Chlorocebus sabaeus Splicing factor proline and glutamine rich (SFPQ)

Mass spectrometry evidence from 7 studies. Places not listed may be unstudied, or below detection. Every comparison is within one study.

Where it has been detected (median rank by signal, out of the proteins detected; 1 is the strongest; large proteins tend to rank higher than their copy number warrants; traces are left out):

- COS-7 cells [no. 110 of 7900 (1 study)]
- Vero E6 cells (Chlorocebus sabaeus with Severe acute respiratory syndrome coronavirus 2) [no. 120 of 2900 (6 studies, 78 to 1800)]
- Vero E6 cells [no. 1000 of 5100 (2 studies, 210 to 1800)]